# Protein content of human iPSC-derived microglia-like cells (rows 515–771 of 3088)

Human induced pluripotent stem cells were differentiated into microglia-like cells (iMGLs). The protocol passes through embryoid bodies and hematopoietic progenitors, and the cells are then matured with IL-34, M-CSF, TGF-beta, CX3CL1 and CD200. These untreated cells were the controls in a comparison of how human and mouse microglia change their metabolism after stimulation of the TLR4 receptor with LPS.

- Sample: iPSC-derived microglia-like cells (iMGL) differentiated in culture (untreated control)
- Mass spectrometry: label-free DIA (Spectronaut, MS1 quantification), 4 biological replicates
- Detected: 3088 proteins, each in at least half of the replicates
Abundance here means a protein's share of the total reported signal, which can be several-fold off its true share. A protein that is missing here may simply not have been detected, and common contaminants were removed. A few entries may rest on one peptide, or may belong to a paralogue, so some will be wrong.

515. PLBD2 (Putative phospholipase B-like 2) | 0.034%
516. SRSF3 (Serine/arginine-rich splicing factor 3) | 0.034%
517. LYPLA1 (Acyl-protein thioesterase 1) | 0.034%
518. RPS6 (Small ribosomal subunit protein eS6) | 0.034%
519. CPNE3 (Copine-3) | 0.034%
520. ATP2A3 (Sarcoplasmic/endoplasmic reticulum calcium ATPase 3) | 0.033%
521. RPL10A (Large ribosomal subunit protein uL1) | 0.033%
522. DPP3 (Dipeptidyl peptidase 3) | 0.033%
523. CTSH (Pro-cathepsin H) | 0.033%
524. APOE (Apolipoprotein E) | 0.033%
525. PSMA5 (Proteasome subunit alpha type-5) | 0.033%
526. TCIRG1 (V-type proton ATPase 116 kDa subunit a 3) | 0.033%
527. BROX (BRO1 domain-containing protein BROX) | 0.033%
528. NCF4 (Neutrophil cytosol factor 4) | 0.033%
529. DDX5 (Probable ATP-dependent RNA helicase DDX5) | 0.033%
530. NRAS (GTPase NRas) | 0.033%
531. RAB2A (Ras-related protein Rab-2A) | 0.033%
532. ATP1A1 (Sodium/potassium-transporting ATPase subunit alpha-1) | 0.032%
533. SH3KBP1 (SH3 domain-containing kinase-binding protein 1) | 0.032%
534. DLD (Dihydrolipoyl dehydrogenase, mitochondrial) | 0.032%
535. PDHA1 (Pyruvate dehydrogenase E1 component subunit alpha, somatic form, mitochondrial) | 0.032%
536. RECQL (ATP-dependent DNA helicase Q1) | 0.032%
537. KYNU (Kynureninase) | 0.032%
538. FMNL1 (Formin-like protein 1) | 0.032%
539. TMED10 (Transmembrane emp24 domain-containing protein 10) | 0.032%
540. NME2P1 (Putative nucleoside diphosphate kinase) | 0.032%
541. SUCLG2 (Succinate--CoA ligase [GDP-forming] subunit beta, mitochondrial) | 0.032%
542. GNAS (Guanine nucleotide-binding protein G(s) subunit alpha isoforms short) | 0.032%
543. EIF6 (Eukaryotic translation initiation factor 6) | 0.032%
544. RPL8 (Large ribosomal subunit protein uL2) | 0.032%
545. HPGDS (Hematopoietic prostaglandin D synthase) | 0.032%
546. ALDH9A1 (4-trimethylaminobutyraldehyde dehydrogenase) | 0.032%
547. REEP5 (Receptor expression-enhancing protein 5) | 0.032%
548. PSMD2 (26S proteasome non-ATPase regulatory subunit 2) | 0.031%
549. GUSB (Beta-glucuronidase) | 0.031%
550. EIF5A (Eukaryotic translation initiation factor 5A-1) | 0.031%
551. ATP6V1G1 (V-type proton ATPase subunit G 1) | 0.031%
552. GATD3 (Glutamine amidotransferase-like class 1 domain-containing protein 3, mitochondrial) | 0.031%
553. NCF1B/NCF1 (Putative neutrophil cytosol factor 1B) | 0.031%
554. RPL5 (Large ribosomal subunit protein uL18) | 0.031%
555. KPNB1 (Importin subunit beta-1) | 0.031%
556. AP1M1 (AP-1 complex subunit mu-1) | 0.031%
557. CHCHD3 (MICOS complex subunit MIC19) | 0.031%
558. LACTB (Serine beta-lactamase-like protein LACTB, mitochondrial) | 0.031%
559. PRMT1 (Protein arginine N-methyltransferase 1) | 0.031%
560. ANXA11 (Annexin A11) | 0.031%
561. CAND1 (Cullin-associated NEDD8-dissociated protein 1) | 0.031%
562. COPB2 (Coatomer subunit beta') | 0.031%
563. SLC3A2 (Amino acid transporter heavy chain SLC3A2) | 0.031%
564. SLC7A5/SLC7A6/SLC7A7 (Large neutral amino acids transporter small subunit 1) | 0.031%
565. PCYOX1 (Prenylcysteine oxidase 1) | 0.031%
566. ILF3 (Interleukin enhancer-binding factor 3) | 0.031%
567. CTSA (Lysosomal protective protein) | 0.031%
568. DNASE2 (Deoxyribonuclease-2-alpha) | 0.031%
569. MYDGF (Myeloid-derived growth factor) | 0.031%
570. PPA2 (Inorganic pyrophosphatase 2, mitochondrial) | 0.03%
571. IL4I1 (L-amino-acid oxidase) | 0.03%
572. NACA (Nascent polypeptide-associated complex subunit alpha, muscle-specific form) | 0.03%
573. TSPO (Translocator protein) | 0.03%
574. ARMT1 (Damage-control phosphatase ARMT1) | 0.03%
575. HMCN1 (Hemicentin-1) | 0.03%
576. EHD3 (EH domain-containing protein 3) | 0.03%
577. PSMD13 (26S proteasome non-ATPase regulatory subunit 13) | 0.03%
578. DARS1 (Aspartate--tRNA ligase, cytoplasmic) | 0.03%
579. PTGS1 (Prostaglandin G/H synthase 1) | 0.03%
580. GCLC (Glutamate--cysteine ligase catalytic subunit) | 0.03%
581. CACNG6 (Voltage-dependent calcium channel gamma-6 subunit) | 0.03%
582. CMPK1 (UMP-CMP kinase) | 0.03%
583. SHMT2 (Serine hydroxymethyltransferase, mitochondrial) | 0.029%
584. ATP6V1E1 (V-type proton ATPase subunit E 1) | 0.029%
585. S100A4 (Protein S100-A4) | 0.029%
586. LAMTOR3 (Ragulator complex protein LAMTOR3) | 0.029%
587. P2RX4 (P2X purinoceptor 4) | 0.029%
588. ANP32B (Acidic leucine-rich nuclear phosphoprotein 32 family member B) | 0.029%
589. IFI16 (Gamma-interferon-inducible protein 16) | 0.029%
590. RPS8 (Small ribosomal subunit protein eS8) | 0.029%
591. SEPTIN9 (Septin-9) | 0.029%
592. SCP2 (Sterol carrier protein 2) | 0.029%
593. GSTK1 (Glutathione S-transferase kappa 1) | 0.029%
594. SNRPD3 (Small nuclear ribonucleoprotein Sm D3) | 0.029%
595. PSMB3 (Proteasome subunit beta type-3) | 0.029%
596. RPL24 (Large ribosomal subunit protein eL24) | 0.029%
597. PSME2 (Proteasome activator complex subunit 2) | 0.028%
598. SND1 (Staphylococcal nuclease domain-containing protein 1) | 0.028%
599. AP2A2 (AP-2 complex subunit alpha-2) | 0.028%
600. IARS2 (Isoleucine--tRNA ligase, mitochondrial) | 0.028%
601. ARL1 (ADP-ribosylation factor-like protein 1) | 0.028%
602. OGDH (2-oxoglutarate dehydrogenase complex component E1) | 0.028%
603. GPX4 (Phospholipid hydroperoxide glutathione peroxidase GPX4) | 0.028%
604. VPS29 (Vacuolar protein sorting-associated protein 29) | 0.028%
605. PI4K2A (Phosphatidylinositol 4-kinase type 2-alpha) | 0.028%
606. STXBP2 (Syntaxin-binding protein 2) | 0.028%
607. RAB10 (Ras-related protein Rab-10) | 0.028%
608. PPP2R1A (Serine/threonine-protein phosphatase 2A 65 kDa regulatory subunit A alpha isoform) | 0.027%
609. PLGRKT (Plasminogen receptor (KT)) | 0.027%
610. DIAPH1 (Protein diaphanous homolog 1) | 0.027%
611. SGPL1 (Sphingosine-1-phosphate lyase 1) | 0.027%
612. RPL9 (Large ribosomal subunit protein uL6) | 0.027%
613. MMP14 (Matrix metalloproteinase-14) | 0.027%
614. SSR1 (Translocon-associated protein subunit alpha) | 0.027%
615. ST13 (Hsc70-interacting protein) | 0.027%
616. TXNDC12 (Thioredoxin domain-containing protein 12) | 0.027%
617. RPL23A (Large ribosomal subunit protein uL23) | 0.027%
618. LYN (Tyrosine-protein kinase Lyn) | 0.027%
619. FAH (Fumarylacetoacetase) | 0.027%
620. TXNL1 (Thioredoxin-like protein 1) | 0.027%
621. MCTS1 (Malignant T-cell-amplified sequence 1) | 0.027%
622. TST (Thiosulfate sulfurtransferase) | 0.027%
623. LGALS9 (Galectin-9) | 0.027%
624. CORO7 (Coronin-7) | 0.027%
625. ENOPH1 (Enolase-phosphatase E1) | 0.027%
626. NDUFS2 (NADH dehydrogenase [ubiquinone] iron-sulfur protein 2, mitochondrial) | 0.027%
627. FASN (Fatty acid synthase) | 0.027%
628. TMT1A (Thiol S-methyltransferase TMT1A) | 0.027%
629. ARL6IP5 (PRA1 family protein 3) | 0.026%
630. SEPTIN7 (Septin-7) | 0.026%
631. QPRT (Nicotinate-nucleotide pyrophosphorylase [carboxylating]) | 0.026%
632. PARVG (Gamma-parvin) | 0.026%
633. RPL18A (Large ribosomal subunit protein eL20) | 0.026%
634. PDCD6IP (Programmed cell death 6-interacting protein) | 0.026%
635. CLIC4 (Chloride intracellular channel protein 4) | 0.026%
636. SLC25A13 (Electrogenic aspartate/glutamate antiporter SLC25A13, mitochondrial) | 0.026%
637. PRKACA (cAMP-dependent protein kinase catalytic subunit alpha) | 0.026%
638. SEPTIN2 (Septin-2) | 0.026%
639. APEX1 (DNA repair nuclease/redox regulator APEX1) | 0.026%
640. PSMD5 (26S proteasome non-ATPase regulatory subunit 5) | 0.026%
641. RPS27A (Ubiquitin-ribosomal protein eS31 fusion protein) | 0.026%
642. FKBP3 (Peptidyl-prolyl cis-trans isomerase FKBP3) | 0.026%
643. CPOX (Oxygen-dependent coproporphyrinogen-III oxidase, mitochondrial) | 0.026%
644. GLO1 (Lactoylglutathione lyase) | 0.026%
645. SRC (Proto-oncogene tyrosine-protein kinase Src) | 0.026%
646. TPP2 (Tripeptidyl-peptidase 2) | 0.026%
647. ATP6AP1 (V-type proton ATPase subunit S1) | 0.026%
648. SYK (Tyrosine-protein kinase SYK) | 0.026%
649. PLPBP (Pyridoxal phosphate homeostasis protein) | 0.026%
650. RAB35 (Ras-related protein Rab-35) | 0.026%
651. GLOD4 (Glyoxalase domain-containing protein 4) | 0.026%
652. YARS1 (Tyrosine--tRNA ligase, cytoplasmic) | 0.026%
653. HNRNPD (Heterogeneous nuclear ribonucleoprotein D0) | 0.026%
654. PPP2CB/PPP2CA (Serine/threonine-protein phosphatase 2A catalytic subunit beta isoform) | 0.025%
655. MATR3 (Matrin-3) | 0.025%
656. ATP2A2 (Sarcoplasmic/endoplasmic reticulum calcium ATPase 2) | 0.025%
657. GALC (Galactocerebrosidase) | 0.025%
658. VAC14 (Protein VAC14 homolog) | 0.025%
659. RBBP7 (Histone-binding protein RBBP7) | 0.025%
660. MYOF (Myoferlin) | 0.025%
661. TIGAR (Fructose-2,6-bisphosphatase TIGAR) | 0.025%
662. BLVRA (Biliverdin reductase A) | 0.025%
663. UAP1L1 (UDP-N-acetylhexosamine pyrophosphorylase-like protein 1) | 0.025%
664. PSMC1 (26S proteasome regulatory subunit 4) | 0.025%
665. SSB (Lupus La protein) | 0.025%
666. EEF1B2 (Elongation factor 1-beta) | 0.025%
667. SLC16A3 (Monocarboxylate transporter 4) | 0.025%
668. PLSCR1 (Phospholipid scramblase 1) | 0.025%
669. ATP6V0A1 (V-type proton ATPase 116 kDa subunit a 1) | 0.025%
670. COPZ1 (Coatomer subunit zeta-1) | 0.025%
671. SUB1 (Activated RNA polymerase II transcriptional coactivator p15) | 0.025%
672. SFXN1 (Sideroflexin-1) | 0.025%
673. NONO (Non-POU domain-containing octamer-binding protein) | 0.025%
674. PAK2 (Serine/threonine-protein kinase PAK 2) | 0.025%
675. PEBP1 (Phosphatidylethanolamine-binding protein 1) | 0.025%
676. LMAN1 (Protein ERGIC-53) | 0.025%
677. RPS10 (Small ribosomal subunit protein eS10) | 0.025%
678. PSMD6 (26S proteasome non-ATPase regulatory subunit 6) | 0.024%
679. RPN2 (Dolichyl-diphosphooligosaccharide--protein glycosyltransferase subunit 2) | 0.024%
680. DHX9 (ATP-dependent RNA helicase A) | 0.024%
681. MAP1S (Microtubule-associated protein 1S) | 0.024%
682. APEH (Acylamino-acid-releasing enzyme) | 0.024%
683. EML4 (Echinoderm microtubule-associated protein-like 4) | 0.024%
684. NME1 (Nucleoside diphosphate kinase A) | 0.024%
685. ATIC (Bifunctional purine biosynthesis protein ATIC) | 0.024%
686. SUCLA2 (Succinate--CoA ligase [ADP-forming] subunit beta, mitochondrial) | 0.024%
687. TXNRD1 (Thioredoxin reductase 1, cytoplasmic) | 0.024%
688. NUTF2 (Nuclear transport factor 2) | 0.024%
689. AK1 (Adenylate kinase isoenzyme 1) | 0.024%
690. RAB39B (Ras-related protein Rab-39B) | 0.024%
691. MAPK14 (Mitogen-activated protein kinase 14) | 0.024%
692. LRRC59 (Leucine-rich repeat-containing protein 59) | 0.024%
693. SAR1A (Small COPII coat GTPase SAR1A) | 0.024%
694. PSMD11 (26S proteasome non-ATPase regulatory subunit 11) | 0.024%
695. RSU1 (Ras suppressor protein 1) | 0.024%
696. APRT (Adenine phosphoribosyltransferase) | 0.024%
697. HNRNPF (Heterogeneous nuclear ribonucleoprotein F) | 0.024%
698. DAD1 (Dolichyl-diphosphooligosaccharide--protein glycosyltransferase subunit DAD1) | 0.024%
699. NIBAN2 (Protein Niban 2) | 0.024%
700. RPL19 (Large ribosomal subunit protein eL19) | 0.024%
701. CBR1 (Carbonyl reductase [NADPH] 1) | 0.024%
702. SNX5 (Sorting nexin-5) | 0.024%
703. ME1 (NADP-dependent malic enzyme) | 0.024%
704. PRKAA1 (5'-AMP-activated protein kinase catalytic subunit alpha-1) | 0.024%
705. ESD (S-formylglutathione hydrolase) | 0.023%
706. PSMB2 (Proteasome subunit beta type-2) | 0.023%
707. DPP4 (Dipeptidyl peptidase 4) | 0.023%
708. RAB6A (Ras-related protein Rab-6A) | 0.023%
709. EIF2S1 (Eukaryotic translation initiation factor 2 subunit 1) | 0.023%
710. GARS1 (Glycine--tRNA ligase) | 0.023%
711. PLEK (Pleckstrin) | 0.023%
712. VAV1 (Proto-oncogene vav) | 0.023%
713. RPL31 (Large ribosomal subunit protein eL31) | 0.023%
714. RPS12 (Small ribosomal subunit protein eS12) | 0.023%
715. ATP6V1D (V-type proton ATPase subunit D) | 0.023%
716. H2BC12/H2BC12L/H2BC5/… (Histone H2B type 1-K) | 0.023%
717. TOM1 (Target of Myb1 membrane trafficking protein) | 0.023%
718. SH3BP1 (SH3 domain-binding protein 1) | 0.023%
719. KHSRP (Far upstream element-binding protein 2) | 0.023%
720. PSMC4 (26S proteasome regulatory subunit 6B) | 0.023%
721. HSPH1 (Heat shock protein 105 kDa) | 0.023%
722. AP2A1 (AP-2 complex subunit alpha-1) | 0.023%
723. ARHGAP1 (Rho GTPase-activating protein 1) | 0.023%
724. GOT1 (Aspartate aminotransferase, cytoplasmic) | 0.023%
725. LCP2 (Lymphocyte cytosolic protein 2) | 0.023%
726. SFPQ (Splicing factor, proline- and glutamine-rich) | 0.023%
727. EML3 (Echinoderm microtubule-associated protein-like 3) | 0.023%
728. SYNCRIP (Heterogeneous nuclear ribonucleoprotein Q) | 0.023%
729. UQCRQ (Cytochrome b-c1 complex subunit 8) | 0.023%
730. PACSIN2 (Protein kinase C and casein kinase substrate in neurons protein 2) | 0.023%
731. SNRPB/SNRPN (Small nuclear ribonucleoprotein-associated proteins B and B') | 0.023%
732. SLC31A1 (High affinity copper uptake protein 1) | 0.023%
733. RALB (Ras-related protein Ral-B) | 0.023%
734. ACSL3 (Fatty acid CoA ligase Acsl3) | 0.023%
735. DIABLO (Diablo IAP-binding mitochondrial protein) | 0.023%
736. EPB41L3 (Band 4.1-like protein 3) | 0.023%
737. UQCRFS1 (Cytochrome b-c1 complex subunit Rieske, mitochondrial) | 0.023%
738. COX5B (Cytochrome c oxidase subunit 5B, mitochondrial) | 0.023%
739. EPHX1 (Epoxide hydrolase 1) | 0.023%
740. RTCB (RNA-splicing ligase RtcB homolog) | 0.023%
741. VCL (Vinculin) | 0.023%
742. UBE2M (NEDD8-conjugating enzyme Ubc12) | 0.022%
743. ACAD9 (Complex I assembly factor ACAD9, mitochondrial) | 0.022%
744. PSMB1 (Proteasome subunit beta type-1) | 0.022%
745. U2AF2 (Splicing factor U2AF 65 kDa subunit) | 0.022%
746. PRKAR2A (cAMP-dependent protein kinase type II-alpha regulatory subunit) | 0.022%
747. LBR (Delta(14)-sterol reductase LBR) | 0.022%
748. SNRPE (Small nuclear ribonucleoprotein E) | 0.022%
749. SEC31A (Protein transport protein Sec31A) | 0.022%
750. PSMD8 (26S proteasome non-ATPase regulatory subunit 8) | 0.022%
751. RPS17 (Small ribosomal subunit protein eS17) | 0.022%
752. RPS21 (Small ribosomal subunit protein eS21) | 0.022%
753. DAB2 (Disabled homolog 2) | 0.022%
754. CPT2 (Carnitine O-palmitoyltransferase 2, mitochondrial) | 0.022%
755. SSR4 (Translocon-associated protein subunit delta) | 0.022%
756. PCBD1 (Pterin-4-alpha-carbinolamine dehydratase) | 0.022%
757. OCIAD1 (OCIA domain-containing protein 1) | 0.022%
758. ACOT1 (Acyl-coenzyme A thioesterase 1) | 0.022%
759. CD47 (Leukocyte surface antigen CD47) | 0.022%
760. USO1 (General vesicular transport factor p115) | 0.022%
761. UBE2I (SUMO-conjugating enzyme UBC9) | 0.022%
762. ZYX (Zyxin) | 0.022%
763. TPT1 (Translationally-controlled tumor protein) | 0.022%
764. GK (Glycerol kinase) | 0.022%
765. TNFRSF10A (Tumor necrosis factor receptor superfamily member 10A) | 0.022%
766. ECH1 (Delta(3,5)-Delta(2,4)-dienoyl-CoA isomerase, mitochondrial) | 0.022%
767. DOCK2 (Dedicator of cytokinesis protein 2) | 0.022%
768. GNB4 (Guanine nucleotide-binding protein subunit beta-4) | 0.022%
769. TARS3 (Threonine--tRNA ligase 2, cytoplasmic) | 0.022%
770. TMX1 (Thioredoxin-related transmembrane protein 1) | 0.022%
771. GLIPR1 (Glioma pathogenesis-related protein 1) | 0.022%